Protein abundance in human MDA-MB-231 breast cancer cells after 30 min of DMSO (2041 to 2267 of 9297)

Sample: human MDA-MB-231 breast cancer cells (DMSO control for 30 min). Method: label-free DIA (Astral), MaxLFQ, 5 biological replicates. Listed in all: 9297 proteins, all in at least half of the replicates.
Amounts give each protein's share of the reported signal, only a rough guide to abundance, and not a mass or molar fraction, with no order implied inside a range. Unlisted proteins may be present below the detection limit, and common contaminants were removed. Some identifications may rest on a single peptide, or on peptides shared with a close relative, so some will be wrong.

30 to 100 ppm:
  ABHD12 [Q8N2K0]
  ABI1 [Q8IZP0]
  ACBD3 [Q9H3P7]
  ADD1 [P35611]
  AFG3L2 [Q9Y4W6]
  ALDH16A1 [Q8IZ83]
  AP1G1 [O43747]
  AP2A2 [O94973]
  ARHGEF18 [Q6ZSZ5]
  ARL2 [P36404]
  ARMT1 [Q9H993]
  ARPP19 [P56211]
  ATP5ME [P56385]
  ATP6AP1 [Q15904]
  ATP6V0D1 [P61421]
  ATXN2L [Q8WWM7]
  BZW2 [Q9Y6E2]
  C11orf54 [Q9H0W9]
  C12orf57 [Q99622]
  C4A [P0C0L4]
  C9orf78 [Q9NZ63]
  CA13 [Q8N1Q1]
  CASK [O14936]
  CCNB1 [P14635]
  CCS [O14618]
  CD99L2 [Q8TCZ2]
  CDC26 [Q8NHZ8]
  CELF1 [Q92879]
  CFDP1 [Q9UEE9]
  CHLSN [Q9BRJ6]
  CIAPIN1 [Q6FI81]
  CLPTM1 [O96005]
  COA6 [Q5JTJ3]
  COPS6 [Q7L5N1]
  CORO7 [P57737]
  COX20 [Q5RI15]
  CRAT [P43155]
  CSNK2A2 [P19784]
  CSTF1 [Q05048]
  CSTF2 [P33240]
  CUL2 [Q13617]
  DAG1 [Q14118]
  DCTN4 [Q9UJW0]
  DCUN1D1 [Q96GG9]
  DDX20 [Q9UHI6]
  DDX50 [Q9BQ39]
  DERA [Q9Y315]
  DIS3L2 [Q8IYB7]
  DNAJC13 [O75165]
  DNAJC3 [Q13217]
  DNMBP [Q6XZF7]
  DNMT1 [P26358]
  DNPEP [Q9ULA0]
  DST [Q03001]
  DTD1 [Q8TEA8]
  ECHDC1 [Q9NTX5]
  ECM1 [Q16610]
  EIF2AK2 [P19525]
  EIF2B4 [Q9UI10]
  EIF2B5 [Q13144]
  EXOSC4 [Q9NPD3]
  EXOSC6 [Q5RKV6]
  FAH [P16930]
  FAM120B [Q96EK7]
  FIS1 [Q9Y3D6]
  FKBP5 [Q13451]
  FXR2 [P51116]
  GADD45GIP1 [Q8TAE8]
  GBF1 [Q92538]
  GFUS [Q13630]
  GMDS [O60547]
  GNE [Q9Y223]
  GNPNAT1 [Q96EK6]
  GTF2A1 [P52655]
  GTF2F1 [P35269]
  HAGH [Q16775]
  HK2 [P52789]
  HMGCS1 [Q01581]
  HTATIP2 [Q9BUP3]
  HTATSF1 [O43719]
  HTRA2 [O43464]
  IFIT2 [P09913]
  IGF2BP2 [Q9Y6M1]
  IPO11 [Q9UI26]
  IPO9 [Q96P70]
  IQGAP3 [Q86VI3]
  IVD [P26440]
  KDSR [Q06136]
  KGD4 [P82909]
  KPNA6 [O60684]
  KYAT3 [Q6YP21]
  LAMTOR5 [O43504]
  LLPH [Q9BRT6]
  LNPK [Q9C0E8]
  LRBA [P50851]
  LSM14A [Q8ND56]
  MAN1A1 [P33908]
  MAP2K4 [P45985]
  MAPK15 [Q8TD08]
  MCMBP [Q9BTE3]
  ME2 [P23368]
  MIEN1 [Q9BRT3]
  MPHOSPH10 [O00566]
  MPI [P34949]
  MPRIP [Q6WCQ1]
  MRPL23 [Q16540]
  MRPL27 [Q9P0M9]
  MRPL28 [Q13084]
  MRPL30 [Q8TCC3]
  MRPL50 [Q8N5N7]
  MT-ATP8 [P03928]
  MT-ND2 [P03891]
  MTA2 [O94776]
  MTX1 [Q13505]
  MTX2 [O75431]
  MYH14 [Q7Z406]
  MYO18A [Q92614]
  NAE1 [Q13564]
  NCBP1 [Q09161]
  NCBP2 [P52298]
  NDUFA9 [Q16795]
  NDUFB1 [O75438]
  NDUFS7 [O75251]
  NECAP2 [Q9NVZ3]
  NECTIN2 [Q92692]
  NEDD8 [Q15843]
  NHP2 [Q9NX24]
  NIPSNAP1 [Q9BPW8]
  NOC2L [Q9Y3T9]
  NOP16 [Q9Y3C1]
  NT5DC3 [Q86UY8]
  NUFIP2 [Q7Z417]
  NUP205 [Q92621]
  NUP214 [P35658]
  NUP50 [Q9UKX7]
  NUP85 [Q9BW27]
  OSBPL8 [Q9BZF1]
  OXA1L [Q15070]
  PBK [Q96KB5]
  PCBD1 [P61457]
  PCGF2 [P35227]
  PDCD10 [Q9BUL8]
  PHGDH [O43175]
  PHYHD1 [Q5SRE7]
  PIP4K2A [P48426]
  PIR [O00625]
  PLAA [Q9Y263]
  PLAU [P00749]
  PLD3 [Q8IV08]
  PMVK [Q15126]
  POLDIP2 [Q9Y2S7]
  POLR1D [P0DPB6]
  POLR2B [P30876]
  PPIC [P45877]
  PPP1R13L [Q8WUF5]
  PPP2R1B [P30154]
  PPP2R5C [Q13362]
  PQBP1 [O60828]
  PRKRA [O75569]
  PRPF6 [O94906]
  PRPSAP1 [Q14558]
  PRRC2C [Q9Y520]
  PTPN23 [Q9H3S7]
  PTRH2 [Q9Y3E5]
  PUM3 [Q15397]
  PURA [Q00577]
  QKI [Q96PU8]
  RAB11FIP5 [Q9BXF6]
  RAB32 [Q13637]
  RAB35 [Q15286]
  RAB9A [P51151]
  RAP1A [P62834]
  RAP2B [P61225]
  RBMS2 [Q15434]
  RIPK1 [Q13546]
  RNASEH2C [Q8TDP1]
  ROCK2 [O75116]
  SAP18 [O00422]
  SCYL1 [Q96KG9]
  SEC63 [Q9UGP8]
  SEL1L [Q9UBV2]
  SFSWAP [Q12872]
  SLC2A3 [P11169]
  SLC37A2 [Q8TED4]
  SMAP1 [Q8IYB5]
  SNX5 [Q9Y5X3]
  SPPL2A [Q8TCT8]
  SPTLC1 [O15269]
  SRGAP2 [O75044]
  STAG1 [Q8WVM7]
  STEAP3 [Q658P3]
  STK10 [O94804]
  STK24 [Q9Y6E0]
  STXBP1 [P61764]
  STXBP2 [Q15833]
  SUCLA2 [Q9P2R7]
  SUCLG2 [Q96I99]
  SUPT5H [O00267]
  SUPT6H [Q7KZ85]
  TBC1D9B [Q66K14]
  TBCC [Q15814]
  TBL1XR1 [Q9BZK7]
  THOC2 [Q8NI27]
  TIMM23 [O14925]
  TMF1 [P82094]
  TOLLIP [Q9H0E2]
  TOM1 [O60784]
  TOMM40 [O96008]
  TOMM6 [Q96B49]
  TP53RK [Q96S44]
  TPP2 [P29144]
  TRIM16 [O95361]
  TSR1 [Q2NL82]
  TTC12 [Q9H892]
  TWF1 [Q12792]
  UBE2G1 [P62253]
  UHRF1 [Q96T88]
  USP39 [Q53GS9]
  VPS33B [Q9H267]
  VPS4A [Q9UN37]
  VTA1 [Q9NP79]
  XPOT [O43592]
  YIPF5 [Q969M3]
  ZBTB38 [Q8NAP3]
  ZC3H15 [Q8WU90]
  ZC3HAV1 [Q7Z2W4]
  ZFR [Q96KR1]